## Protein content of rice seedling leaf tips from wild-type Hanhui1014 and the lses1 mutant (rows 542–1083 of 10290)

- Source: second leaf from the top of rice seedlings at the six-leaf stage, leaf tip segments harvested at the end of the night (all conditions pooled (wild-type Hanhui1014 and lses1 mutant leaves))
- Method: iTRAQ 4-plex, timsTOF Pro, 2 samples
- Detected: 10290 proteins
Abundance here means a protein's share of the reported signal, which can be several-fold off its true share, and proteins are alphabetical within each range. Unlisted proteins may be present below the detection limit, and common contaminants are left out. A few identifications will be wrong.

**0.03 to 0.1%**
Gene or accession,Protein
A0A0E0FQ23,NAD-dependent epimerase/dehydratase domain-containing protein
A0A0E0FRA3,Glyceraldehyde-3-phosphate dehydrogenase
A0A0E0FSE1,Chlorophyll a-b binding protein chloroplastic
A0A0E0FWY6,fructokinase
A0A0E0FWY7,fructokinase
A0A0E0FY40,"PGR5-like protein 1A, chloroplastic"
A0A0E0G2E3,Phytoene dehydrogenase
A0A0E0GBU9,ornithine carbamoyltransferase
A0A0E0GCD6,Mitochondrial phosphate transporter
A0A0E0GDG3,D-cysteine desulfhydrase
A0A0E0GLY3,ABC transporter domain-containing protein
A0A0E0GPG7,"Allene oxide cyclase, chloroplastic"
A0A0E0GSM9,14-3-3 domain-containing protein
A0A0E0GSQ9,Uncharacterized protein
A0A0E0GWU8,fructose-bisphosphatase
A0A0E0H1E0,(S)-ureidoglycine aminohydrolase cupin domain-containing protein
A0A0E0H7H7,Pyruvate kinase
A0A0E0HE02,Peptide N-acetyl-beta-D-glucosaminyl asparaginase amidase A N-terminal domain-containing protein
A0A0E0HIT2,Ketol-acid reductoisomerase
A0A0E0HJQ3,Ferredoxin--NADP reductase chloroplastic
A0A0E0HLA5,"Geranylgeranyl diphosphate reductase, chloroplastic"
A0A0E0HPV3,PsbP C-terminal domain-containing protein
A0A0E0HWT7,RRM domain-containing protein
A0A0E0HX07,proline--tRNA ligase
A0A0E0I212,isopentenyl-diphosphate Delta-isomerase
A0A0E0I2J6,"Ribosome-recycling factor, chloroplastic"
A0A0E0I2J7,"Ribosome-recycling factor, chloroplastic"
A0A0E0I5A4,Translation elongation factor EF1B beta/delta subunit guanine nucleotide exchange domain-containing protein
A0A0E0IAX9,phosphoenolpyruvate carboxylase
A0A0E0IC14,betaine-aldehyde dehydrogenase
A0A0E0IC61,14-3-3 domain-containing protein
A0A0E0IG86,Polyadenylate-binding protein
A0A0E0IKT3,Formate--tetrahydrofolate ligase
A0A0E0IN07,"3-dehydroquinate synthase, chloroplastic"
A0A0E0IUD7,Chloroplast inner envelope protein
A0A0E0IYY6,Probable bifunctional methylthioribulose-1-phosphate dehydratase/enolase-phosphatase E1
A0A0E0J243,Uncharacterized protein
A0A0E0J787,4-coumarate--CoA ligase
A0A0E0J7K8,"Photosystem I reaction center subunit N, chloroplastic"
A0A0E0JBR9,"Photosystem I reaction center subunit psaK, chloroplastic"
AOC,"Allene oxide cyclase, chloroplastic"
B1065E10.26,Uncharacterized protein
BADH2,Betaine aldehyde dehydrogenase 2
CHLP,"Geranylgeranyl diphosphate reductase, chloroplastic"
CNX,Calnexin
DCD1,"D-cysteine desulfhydrase 1, mitochondrial"
FRK1,Fructokinase-1
GAPC,"Glyceraldehyde-3-phosphate dehydrogenase, cytosolic"
GAPC1,"Glyceraldehyde-3-phosphate dehydrogenase 1, cytosolic"
GATA,Glutamyl-tRNA(Gln) amidotransferase subunit A chloroplastic/mitochondrial
H0209H04.1,H0209H04.1 protein
H0402C08.9,Pyruvate kinase
ipiOs1,Isopentenyl pyrophosphate:dimethyllallyl pyrophosphate isomerase
LOC_Os03g16860,70 kDa heat shock protein
LOC_Os03g50540,NADH-ubiquinone oxidoreductase 75 kDa subunit mitochondrial putative expressed
LOC_Os03g60090,Methylenetetrahydrofolate reductase
LOC_Os03g63480,Ankyrin repeat domain protein 2 putative expressed
LOC_Os11g02450,Elongation factor P putative expressed
LOC_Os12g02380,Elongation factor P putative expressed
LOC_Os12g13460,Os12g0236900 protein
LOC_Os12g23180,Os12g0420200 protein
LYL1,Geranylgeranyl reductase
OJ1612_A04.101,Os07g0546000 protein
Os01g0144100,Os01g0144100 protein
Os01g0720500,Chlorophyll a-b binding protein chloroplastic
Os02g0704800,Os02g0704800 protein
Os02g0767500,Mitochondrial phosphate transporter
Os02g0773300,Os02g0773300 protein
Os03g0332700,ATP-dependent transporter ycf16 putative expressed
Os03g0815200,Probable methylenetetrahydrofolate reductase (NADH)
Os03g0857400,Expressed protein
Os04g0386600,OSJNBa0044M19.9 protein
Os04g0402100,Calnexin
Os04g0677500,Pyruvate kinase
Os05g0387200,Os05g0387200 protein
Os05g0395000,Os05g0395000 protein
Os05g0573700,"Ketol-acid reductoisomerase, chloroplastic"
Os06g0663800,Peptidylprolyl isomerase
Os07g0148900,Os07g0148900 protein
Os07g0158300,Os07g0158300 protein
Os07g0570700,"Ribosome-recycling factor, chloroplastic"
Os07g0662500,Elongation factor 1-beta
Os08g0485900,Os08g0485900 protein
Os09g0115400,Polyadenylate-binding protein
Os09g0446800,Os09g0446800 protein
Os09g0539100,Os09g0539100 protein
Os11g0104900,Clathrin heavy chain 1
Os11g0484000,Probable bifunctional methylthioribulose-1-phosphate dehydratase/enolase-phosphatase E1
Os12g0104800,Clathrin heavy chain 2
Os12g0189400,Os12g0189400 protein
OSIGBa0140O07.4,OSIGBa0140O07.4 protein
OsI_03546,Chlorophyll a-b binding protein chloroplastic
OsI_08917,"Geranylgeranyl diphosphate reductase, chloroplastic"
OsI_09074,Uncharacterized protein
OsI_09120,D-cysteine desulfhydrase
OsI_10284,Phytoene dehydrogenase
OsI_11425,ABC transporter domain-containing protein
OsI_13396,4-hydroxy-3-methylbut-2-enyl diphosphate reductase
OsI_14054,Methylenetetrahydrofolate reductase
OsI_14356,STI1/HOP DP domain-containing protein
OsI_14406,"PGR5-like protein 1A, chloroplastic"
OsI_15649,Uncharacterized protein
OsI_16052,(S)-ureidoglycine aminohydrolase cupin domain-containing protein
OsI_17926,Pyruvate kinase
OsI_19060,lactoylglutathione lyase
OsI_19802,NAD-dependent epimerase/dehydratase domain-containing protein
OsI_19859,Peptide N-acetyl-beta-D-glucosaminyl asparaginase amidase A N-terminal domain-containing protein
OsI_21076,Ketol-acid reductoisomerase
OsI_24019,fructose-bisphosphatase
OsI_24473,Endoplasmin homolog
OsI_24900,"Photosystem I reaction center subunit psaK, chloroplastic"
OsI_24955,RRM domain-containing protein
OsI_26387,isopentenyl-diphosphate Delta-isomerase
OsI_26546,"Ribosome-recycling factor, chloroplastic"
OsI_27215,Elongation factor beta-1
OsI_29320,14-3-3 domain-containing protein
OsI_29666,Uncharacterized protein
OsI_30396,Polyadenylate-binding protein
OsI_31573,Formate--tetrahydrofolate ligase
OsI_34873,Elongation factor P
OsI_37231,Elongation factor P
OsI_37613,4-coumarate--CoA ligase
OsI_37722,"Photosystem I reaction center subunit N, chloroplastic"
OsI_37912,Rubisco LSMT substrate-binding domain-containing protein
OsJ_09683,Phytoene dehydrogenase
OsJ_13437,"PGR5-like protein 1A, chloroplastic"
OsJ_18396,NAD-dependent epimerase/dehydratase domain-containing protein
OsJ_19628,"Ketol-acid reductoisomerase, chloroplastic"
OsJ_34910,Clathrin heavy chain
OsJ_34919,Clathrin heavy chain
P0039H02.111,Putative prolyl-tRNA synthetase
P0473H04.3-1,Os06g0664200 protein
PAP3,"Probable plastid-lipid-associated protein 3, chloroplastic"
PDS,"15-cis-phytoene desaturase, chloroplastic/chromoplastic"
PDS1,"15-cis-phytoene desaturase, chloroplastic/chromoplastic"
PURA,Adenylosuccinate synthetase chloroplastic
SPS1,Probable sucrose-phosphate synthase 1

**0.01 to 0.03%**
Id,Protein name
A0A0E0FJ38,Histidinol dehydrogenase chloroplastic
A0A0E0FK45,magnesium-protoporphyrin IX monomethyl ester (oxidative) cyclase
A0A0E0FKA6,Protoporphyrinogen oxidase
A0A0E0FKA7,Protoporphyrinogen oxidase
A0A0E0FNE2,Uncharacterized protein
A0A0E0FNY8,Aldehyde dehydrogenase 1
A0A0E0FP73,Chlorophyll a-b binding protein chloroplastic
A0A0E0FQY3,Glutaredoxin-dependent peroxiredoxin
A0A0E0FRL8,threonine synthase
A0A0E0FSY9,6-phosphogluconate dehydrogenase NADP-binding domain-containing protein
A0A0E0FT91,Enoyl reductase (ER) domain-containing protein
A0A0E0FTJ5,glutathione transferase
A0A0E0FU41,dihydropyrimidine dehydrogenase (NADP(+))
A0A0E0FU82,NAD(P)H dehydrogenase (quinone)
A0A0E0FW14,DUF7148 domain-containing protein
A0A0E0FWR3,"2-C-methyl-D-erythritol 4-phosphate cytidylyltransferase, chloroplastic"
A0A0E0FX88,Fructose-bisphosphate aldolase
A0A0E0FXH0,Thioredoxin domain-containing protein
A0A0E0FXZ1,Uncharacterized protein
A0A0E0FZ45,"NAD(P)H-quinone oxidoreductase subunit O, chloroplastic"
A0A0E0G000,hydroperoxide dehydratase
A0A0E0G0U9,Large ribosomal subunit protein uL3c
A0A0E0G3B7,DNA damage-inducible protein 1
A0A0E0G4R9,Selenoprotein O
A0A0E0G8E2,6-phosphogluconate dehydrogenase NADP-binding domain-containing protein
A0A0E0G940,asparagine--tRNA ligase
A0A0E0GD93,Peptidylprolyl isomerase
A0A0E0GDY0,Rieske domain-containing protein
A0A0E0GES5,RRM domain-containing protein
A0A0E0GES6,Uncharacterized protein
A0A0E0GET0,C-terminal processing peptidase
A0A0E0GGE4,glutathione transferase
A0A0E0GGX3,Cell division cycle protein 48 homolog
A0A0E0GHH2,alanine--glyoxylate transaminase
A0A0E0GJ41,Large ribosomal subunit protein uL15/eL18 domain-containing protein
A0A0E0GKB1,Large ribosomal subunit protein uL4c
A0A0E0GKB3,Large ribosomal subunit protein uL4c
A0A0E0GKP6,Uncharacterized protein
A0A0E0GKP7,Uncharacterized protein
A0A0E0GN54,Alpha/beta hydrolase fold-3 domain-containing protein
A0A0E0GNB1,Aminotransferase class I/classII large domain-containing protein
A0A0E0GQ33,Uncharacterized protein
A0A0E0GT99,Thioredoxin domain-containing protein
A0A0E0GTA8,Lecithin-cholesterol acyltransferase-like 1
A0A0E0GU14,Alpha-1 4 glucan phosphorylase
A0A0E0GWB2,"30S ribosomal protein S6 alpha, chloroplastic"
A0A0E0GWR8,HIT domain-containing protein
A0A0E0GWT6,Haloacid dehalogenase-like hydrolase domain-containing protein 3
A0A0E0GYU4,non-specific serine/threonine protein kinase
A0A0E0GYU5,non-specific serine/threonine protein kinase
A0A0E0H008,dihydrolipoyllysine-residue succinyltransferase
A0A0E0H027,Clp R domain-containing protein
A0A0E0H1H7,Zeaxanthin epoxidase chloroplastic
A0A0E0H2C1,Glyceraldehyde-3-phosphate dehydrogenase
A0A0E0H2K9,"30S ribosomal protein S3, chloroplastic"
A0A0E0H2T2,Tudor domain-containing protein
A0A0E0H3J1,Remorin C-terminal domain-containing protein
A0A0E0H6G0,AB hydrolase-1 domain-containing protein
A0A0E0H781,S-methyl-5-thioribose kinase
A0A0E0H931,Aspartic proteinase
A0A0E0HB03,Mitochondrial carrier protein
A0A0E0HCN9,Superoxide dismutase
A0A0E0HE71,DUF3119 family protein
A0A0E0HIT8,Malate dehydrogenase
A0A0E0HJK4,Acyl-coenzyme A oxidase
A0A0E0HL52,Peptidylprolyl isomerase
A0A0E0HLG0,Pyruvate dehydrogenase E1 component subunit alpha
A0A0E0HLY3,Aminopeptidase P N-terminal domain-containing protein
A0A0E0HM38,Sucrose synthase
A0A0E0HM39,Sucrose synthase
A0A0E0HNB8,Dihydrolipoyl dehydrogenase
A0A0E0HNW3,"NAD(P)H-quinone oxidoreductase subunit 6, chloroplastic"
A0A0E0HQ04,Glutathione peroxidase
A0A0E0HT49,SOUL heme-binding protein-like
A0A0E0HWZ3,valine--tRNA ligase
A0A0E0HXK6,Thioredoxin
A0A0E0HXW2,"NAD(P)H-quinone oxidoreductase subunit S, chloroplastic"
A0A0E0HYR3,Calreticulin
A0A0E0HZX4,"phosphoglucomutase (alpha-D-glucose-1,6-bisphosphate-dependent)"
A0A0E0HZX5,"phosphoglucomutase (alpha-D-glucose-1,6-bisphosphate-dependent)"
A0A0E0I0V7,Uncharacterized protein
A0A0E0I134,Uncharacterized protein
A0A0E0I2N2,DUF2470 domain-containing protein
A0A0E0I410,Alanine aminotransferase 2
A0A0E0I4H3,malate dehydrogenase
A0A0E0I4I0,RRM domain-containing protein
A0A0E0I546,Sec16 Sec23-binding domain-containing protein
A0A0E0I547,Sec16 Sec23-binding domain-containing protein
A0A0E0IE14,glycerophosphodiester phosphodiesterase
A0A0E0IE15,glycerophosphodiester phosphodiesterase
A0A0E0IED7,PsbP C-terminal domain-containing protein
A0A0E0IF55,glycine--tRNA ligase
A0A0E0IFL1,NmrA-like domain-containing protein
A0A0E0IFT1,dihydroxy-acid dehydratase
A0A0E0IGS1,Phosphatase PP2A regulatory subunit A/Splicing factor 3B subunit 1-like HEAT repeat domain-containing protein
A0A0E0IK39,Protein-ribulosamine 3-kinase chloroplastic
A0A0E0IKM3,DYW domain-containing protein
A0A0E0ILX2,"3'(2'),5'-bisphosphate nucleotidase"
A0A0E0IPF6,proteasome endopeptidase complex
A0A0E0IQE1,Triosephosphate isomerase
A0A0E0IQI1,"ATP synthase subunit gamma, mitochondrial"
A0A0E0IS47,NAD-dependent epimerase/dehydratase domain-containing protein
A0A0E0ISF0,PPIase cyclophilin-type domain-containing protein
A0A0E0ISY9,SAP domain-containing protein
A0A0E0ITT7,Clp R domain-containing protein
A0A0E0IV74,Glycosyltransferase
A0A0E0IWR6,Haloacid dehalogenase-like hydrolase domain-containing protein Sgpp
A0A0E0IWR7,Haloacid dehalogenase-like hydrolase domain-containing protein Sgpp
A0A0E0IYF9,signal-recognition-particle GTPase
A0A0E0IYG0,signal-recognition-particle GTPase
A0A0E0IZN7,Protein kinase domain-containing protein
A0A0E0J1P1,Serine hydroxymethyltransferase
A0A0E0J2Y2,14-3-3 domain-containing protein
A0A0E0J582,TCTP domain-containing protein
A0A0E0J8C8,argininosuccinate synthase
A0A0E0JAM6,J domain-containing protein
A0A0E0JBE6,Uncharacterized protein
A0A1L2JKJ5,Fructose-bisphosphate aldolase
A0A218KL62,Enolase
A1YQJ3,Enolase
A6N1F3,Oryzain gamma chain
ALDH,Aldehyde dehydrogenase
ALDH1a,Cytosolic aldehyde dehydrogenase
B7EJR0,Proteasome subunit beta
B7EW55,cDNA clone:001-028-H03 full insert sequence
BGLU5,Beta-glucosidase 5
CAB2R,"Chlorophyll a-b binding protein 2, chloroplastic"
cdc48,AAA-ATPase
CFBP1,"Fructose-1,6-bisphosphatase, cytosolic"
CLPB2,"Chaperone protein ClpB2, chloroplastic"
CLPC1,"Chaperone protein ClpC1, chloroplastic"
CRO1,Calreticulin
CRT1,Caleticulin 1
ENO1,Enolase
FBA3,"Fructose-bisphosphate aldolase 3, cytoplasmic"
GAPC2,"Glyceraldehyde-3-phosphate dehydrogenase 2, cytosolic"
GF14D,14-3-3-like protein GF14-D
GME-1,"GDP-mannose 3,5-epimerase 1"
GSTF2,Probable glutathione S-transferase GSTF2
H0215A08.5,H0215A08.5 protein
H0311C03.6,H0311C03.6 protein
H0413E07.8,H0413E07.8 protein
H0525C06.8,H0525C06.8 protein
H0718E12.4,H0718E12.4 protein
HDH,"Histidinol dehydrogenase, chloroplastic"
I3QD41,Chlorophyll a-b binding protein chloroplastic
I3QD82,Sucrose synthase
ISPD,"2-C-methyl-D-erythritol 4-phosphate cytidylyltransferase, chloroplastic"
LOC_Os01g53910.1,Dehydrogenase
LOC_Os03g05730,Cell division cycle protein 48 putative expressed
LOC_Os03g08280,Proteasome subunit alpha type
LOC_Os03g15870,50S ribosomal protein L4 chloroplast putative expressed
LOC_Os10g09990,Glycosyltransferase
LOC_Os10g41930,Haloacid dehalogenase-like hydrolase family protein putative expressed
LOC_Os11g11000,ABC1 family protein expressed
LYSA,"Probable diaminopimelate decarboxylase, chloroplastic"
NADP-ME2,Malic enzyme
ndhF,NAD(P)H-quinone oxidoreductase subunit 5 chloroplastic
ndhI,"NAD(P)H-quinone oxidoreductase subunit I, chloroplastic"
ndhJ,NAD(P)H-quinone oxidoreductase subunit J chloroplastic
OJ1004_A05.20,GrpE protein homolog
OJ1012B02.13,Large ribosomal subunit protein uL4c
OJ1125_C01.13-1,Os08g0553800 protein
OJ1339_F05.130,Putative oxidoreductase FAD-binding
OJ1344_B01.27-1,Aldehyde dehydrogenase
OJ1457_D07.114,GTP-binding protein Rab6
OJ1699_E05.22-1,Os07g0573800 protein
Os01g0101200,Os01g0101200 protein
Os01g0328700,Dihydrolipoyl dehydrogenase
Os01g0528800,Os01g0528800 protein
Os01g0531500,Os01g0531500 protein
Os01g0542000,DNA-damage-repair/toleration protein-like
Os01g0574600,Os01g0574600 protein
Os01g0693800,Os01g0693800 protein
Os01g0723400,Malic enzyme
Os01g0742300,Os01g0742300 protein
Os01g0753100,Os01g0753100 protein
Os01g0760600,"Aspartate aminotransferase, cytoplasmic"
Os01g0764000,Glutathione S-transferase 2
Os01g0913000,"Thioredoxin F, chloroplastic"
Os02g0125100,Os02g0125100 protein
Os02g0137200,Os02g0137200 protein
Os02g0198600,Os02g0198600 protein
Os02g0285800,Os02g0285800 protein
Os02g0562700,Gamma hydroxybutyrate dehydrogenase-like protein
Os02g0612000,GrpE protein homolog
Os02g0736400,Dihydropyrimidine dehydrogenase
Os02g0739600,"Pyruvate dehydrogenase E1 component subunit alpha-1, mitochondrial"
Os02g0751600,Peptidylprolyl isomerase
Os02g0760300,Peptidylprolyl isomerase
Os02g0792800,Os02g0792800 protein
Os02g0805600,Os02g0805600 protein
Os02g0815300,Os02g0815300 protein
Os02g0817700,3-ketoacyl-CoA thiolase-like protein
Os03g0219900,50S ribosomal protein L15 chloroplast putative expressed
Os03g0333400,Os03g0333400 protein
Os03g0577000,40S ribosomal protein S3 putative expressed
Os03g0730000,Lecithin:cholesterol acyltransferase family protein expressed
Os04g0338000,Probable aldo-keto reductase 2
Os04g0394200,OSJNBa0072K14.5 protein
Os04g0403500,OSJNBb0118P14.7 protein
Os04g0439900,Os04g0439900 protein
Os04g0533300,OSJNBb0039L24.13 protein
Os04g0591000,OSJNBa0086O06.22 protein
Os05g0208000,Os05g0208000 protein
Os05g0388600,Os05g0388600 protein
Os05g0401200,Os05g0401200 protein
Os05g0404200,Peptide-methionine (R)-S-oxide reductase
Os05g0574400,Malate dehydrogenase
Os06g0103500,Acyl-coenzyme A oxidase
Os06g0153800,Proteasome subunit beta
Os06g0665100,Dreg-2 like protein
Os07g0544800,"Oxygen-evolving enhancer protein 3, chloroplastic"
Os07g0657200,Os07g0657200 protein
Os07g0657900,Thioredoxin reductase NTRC
Os08g0292600,Os08g0292600 protein
Os08g0512500,Os08g0512500 protein
Os08g0538000,Os08g0538000 protein
Os08g0545200,Os08g0545200 protein
Os08g0559600,Os08g0559600 protein
Os08g0566400,Os08g0566400 protein
Os09g0249700,Os09g0249700 protein
Os09g0249900,"Ferredoxin-thioredoxin reductase catalytic chain, chloroplastic"
Os09g0442300,Os09g0442300 protein
Os09g0453800,Os09g0453800 protein
Os09g0467100,Os09g0467100 protein
Os10g0320400,ATP synthase gamma chain
Os11g0216300,Os11g0216300 protein
Os11g0455800,Serine hydroxymethyltransferase
Os11g0599200,Glycosyltransferase
Os11g0703900,DnaK-type molecular chaperone hsp70-rice
Os12g0235800,Argininosuccinate synthase chloroplast putative expressed
Os12g0498500,DnaJ domain containing protein expressed
OsIDI4,Aminotransferase
OSIGBa0092O07.5,OSIGBa0092O07.5 protein
OSIGBa0138H21-OSIGBa0138E01.2,OSIGBa0138H21-OSIGBa0138E01.2 protein
OSIGBa0142I02-OSIGBa0101B20.3,OSIGBa0142I02-OSIGBa0101B20.3 protein
OsI_00013,Uncharacterized protein
OsI_01033,Histidinol dehydrogenase chloroplastic
OsI_01428,Uncharacterized protein
OsI_01450,Protoporphyrinogen oxidase
OsI_01974,asparagine--tRNA ligase
OsI_02273,Dienelactone hydrolase domain-containing protein
OsI_02524,Uncharacterized protein
OsI_025465,"Oxygen-evolving enhancer protein 3, chloroplastic"
OsI_02717,Chlorophyll a-b binding protein chloroplastic
OsI_03241,Glutaredoxin-dependent peroxiredoxin
OsI_032456,"GDP-mannose 3,5-epimerase 1"
OsI_03360,threonine synthase
OsI_03572,Malic enzyme
OsI_03689,"3-hydroxyisobutyrate dehydrogenase-like 1, mitochondrial"
OsI_03764,Enoyl reductase (ER) domain-containing protein
OsI_03821,Aspartate aminotransferase
OsI_03848,glutathione transferase
OsI_04011,NAD(P)H dehydrogenase (quinone)
OsI_04525,DUF7148 domain-containing protein
OsI_04558,"Fructose-1,6-bisphosphatase, cytosolic"
OsI_04715,"2-C-methyl-D-erythritol 4-phosphate cytidylyltransferase, chloroplastic"
OsI_04888,Thioredoxin domain-containing protein
OsI_05288,Uncharacterized protein
OsI_05339,5-oxoprolinase
OsI_05669,Aconitase/3-isopropylmalate dehydratase large subunit alpha/beta/alpha domain-containing protein
OsI_06236,Fumarylacetoacetase
OsI_06243,Chlorophyll a-b binding protein chloroplastic
OsI_06537,malate dehydrogenase
OsI_06739,"Tocopherol cyclase, chloroplastic"
OsI_06773,Tr-type G domain-containing protein
OsI_07032,4-hydroxy-tetrahydrodipicolinate reductase
OsI_07685,Uncharacterized protein
OsI_08039,GrpE protein homolog
OsI_08851,dihydropyrimidine dehydrogenase (NADP(+))
OsI_08960,Peptidylprolyl isomerase
OsI_09019,Peptidylprolyl isomerase
OsI_09250,Rieske domain-containing protein
OsI_09422,RRM domain-containing protein
OsI_09423,Uncharacterized protein
OsI_09452,acetyl-CoA C-acyltransferase
OsI_09747,"Protein-ribulosamine 3-kinase, chloroplastic"
OsI_09893,glutathione transferase
OsI_10205,alanine--glyoxylate transaminase
OsI_10259,Proteasome subunit alpha type
OsI_10395,serine--tRNA ligase
OsI_10555,Large ribosomal subunit protein uL15/eL18 domain-containing protein
OsI_10864,Large ribosomal subunit protein uL4c
OsI_11442,Uncharacterized protein
OsI_12134,Clp R domain-containing protein
OsI_12347,"30S ribosomal protein S3, chloroplastic"
OsI_13746,Obg-like ATPase 1
OsI_14280,Uncharacterized protein
OsI_14495,Uncharacterized protein
OsI_15134,Amine oxidase
OsI_15387,Probable aldo-keto reductase 2
OsI_15758,NAD(P)-binding domain-containing protein
OsI_16005,"Protein TIC 40, chloroplastic"
OsI_16524,Uncharacterized protein
OsI_16768,Uncharacterized protein
OsI_17606,Uncharacterized protein
OsI_17656,AB hydrolase-1 domain-containing protein
OsI_18855,Uncharacterized protein
OsI_19472,Superoxide dismutase
OsI_19812,Large ribosomal subunit protein uL1c
OsI_19899,DUF3119 family protein
OsI_19915,Peptide-methionine (R)-S-oxide reductase
OsI_21084,Malate dehydrogenase
OsI_21150,Carboxypeptidase
OsI_21277,Acyl-coenzyme A oxidase
OsI_22003,Sucrose synthase
OsI_22756,Selenoprotein O
OsI_23588,Uncharacterized protein
OsI_24026,Uncharacterized protein
OsI_24044,HIT domain-containing protein
OsI_25508,Calreticulin
OsI_25842,"phosphoglucomutase (alpha-D-glucose-1,6-bisphosphate-dependent)"
OsI_26479,Ketoreductase domain-containing protein
OsI_26573,DUF2470 domain-containing protein
OsI_26881,Alanine aminotransferase 2
OsI_27174,Sec16 Sec23-binding domain-containing protein
OsI_27178,Thioredoxin reductase
OsI_29855,PsbP C-terminal domain-containing protein
OsI_30061,glycine--tRNA ligase
OsI_30205,NmrA-like domain-containing protein
OsI_30268,dihydroxy-acid dehydratase
OsI_30294,Uncharacterized protein
OsI_30325,Carbohydrate kinase PfkB domain-containing protein
OsI_30535,Phosphatase PP2A regulatory subunit A/Splicing factor 3B subunit 1-like HEAT repeat domain-containing protein
OsI_30537,Ferredoxin-thioredoxin reductase catalytic chain
OsI_30678,Rhodanese domain-containing protein
OsI_31538,Uncharacterized protein
OsI_31696,"Phosphoribosylaminoimidazole-succinocarboxamide synthase, chloroplastic"
OsI_32416,Uncharacterized protein
OsI_32895,Glycosyltransferase
OsI_33051,"ATP synthase subunit gamma, mitochondrial"
OsI_34207,Thioredoxin domain-containing protein
OsI_34713,Haloacid dehalogenase-like hydrolase domain-containing protein Sgpp
OsI_35541,Protein kinase domain-containing protein
OsI_36677,Glycosyltransferase
OsI_36917,TCTP domain-containing protein
OsI_38413,J domain-containing protein
OsI_38846,Uncharacterized protein
OSJNBa0032G11.6,Os03g0843400 protein
OSJNBa0049O12.14,Putative quinone oxidoreductase
OSJNBa0091J19.9,Obg-like ATPase 1
OSJNBa0095C07.1,Putative beta-phosphoglucomutase
OSJNBb0003B01.9,OSJNBb0003B01.9 protein
OSJNBb0011H13.12,Putative lecithin-cholesterol acyl transferase
OSJNBb0015I02.18,Putative iron-sulfur cluster-binding protein
OSJNBb0046O12.33,Glycosyltransferase
OsJ_01305,magnesium-protoporphyrin IX monomethyl ester (oxidative) cyclase
OsJ_03305,Malic enzyme
OsJ_03530,Aspartate aminotransferase
OsJ_04839,Uncharacterized protein
OsJ_04882,5-oxoprolinase
OsJ_06278,Tr-type G domain-containing protein
OsJ_07499,GrpE protein homolog
OsJ_08862,PDZ domain-containing protein
OsJ_11345,Clp R domain-containing protein
OsJ_12813,Obg-like ATPase 1
OsJ_13329,Uncharacterized protein
OsJ_14634,Uncharacterized protein
OsJ_14672,NAD(P)-binding domain-containing protein
OsJ_18481,DUF3119 family protein
OsJ_20167,Proteasome subunit beta
OsJ_20187,Esterase
OsJ_22295,HIT domain-containing protein
OsJ_24632,"Oxygen-evolving enhancer protein 3, chloroplastic"
OsJ_25140,Alanine aminotransferase 2
OsJ_25425,Sec16 Sec23-binding domain-containing protein
OsJ_26776,PPIase cyclophilin-type domain-containing protein
OsJ_28231,NmrA-like domain-containing protein
OsJ_28324,Carbohydrate kinase PfkB domain-containing protein
OsJ_29533,Peptidase C1A papain C-terminal domain-containing protein
OsJ_29606,Aminotransferase class I/classII large domain-containing protein
OsJ_29683,"Phosphoribosylaminoimidazole-succinocarboxamide synthase, chloroplastic"
OsJ_32524,Haloacid dehalogenase-like hydrolase domain-containing protein Sgpp
OsJ_36173,J domain-containing protein
OsPBE1,Proteasome subunit beta
P0011H09.138,Os07g0630800 protein
P0025D09.105-1,Os07g0418000 protein
P0026H03.3-1,Chlorophyll a-b binding protein chloroplastic
P0264G11.15-1,Cell division inhibitor-like
P0401G10.21-1,Os01g0959900 protein
P0402A09.8,p0402A09.8 protein
P0423B08.8-1,Os01g0862200 protein
P0426D06.18,Protein translocase subunit SecA
P0557A01.12,Chloroplast cytochrome b/f
PAA1,Proteasome subunit alpha type-6
petD,Cytochrome b6-f complex subunit 4
pho1,Alpha-1 4 glucan phosphorylase
PHOT2,Phototropin-2
PPOX1,"Protoporphyrinogen oxidase, chloroplastic"
PRXIIC,Peroxiredoxin-2C
psbJ,Aspartate aminotransferase
Q9ATK9,Alpha-1 4 glucan phosphorylase
RAP,Aspartic proteinase
rmsod2,Superoxide dismutase
RPA,Phosphatase 2A regulatory A subunit
rps3,Small ribosomal subunit protein uS3c
SLM1,Hydroperoxide lyase
SSII-2,Starch synthase chloroplastic/amyloplastic
SUS2,Sucrose synthase 2
TCTP,Translationally-controlled tumor protein homolog
TIC62,"Protein TIC 62, chloroplastic"
TRXH,Thioredoxin H1
VTE1,"Probable tocopherol cyclase, chloroplastic"
ZIP1,Magnesium-protoporphyrin IX monomethyl ester [oxidative] cyclase